## RPL27, Large ribosomal subunit protein bL27c in Oryza sativa [O65037]

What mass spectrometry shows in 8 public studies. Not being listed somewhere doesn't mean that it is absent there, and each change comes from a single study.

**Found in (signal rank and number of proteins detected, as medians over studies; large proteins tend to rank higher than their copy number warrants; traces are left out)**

leaf: #800 of 4500 (6 studies, 420 to 2600)
seedling: #830 of 4200 (1 study)
leaf (Oryza sativa with Magnaporthe oryzae): #990 of 1600 (1 study)
shoot (Oryza sativa with Rhizoctonia solani): #2000 of 4300 (1 study)
shoot: #2200 of 4300 (1 study)

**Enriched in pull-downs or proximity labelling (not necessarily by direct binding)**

pull-downs from native extracts of 2-week-old rice seedlings | pull-down from GPX1-overexpressing line vs wild type | 16-fold (n=3)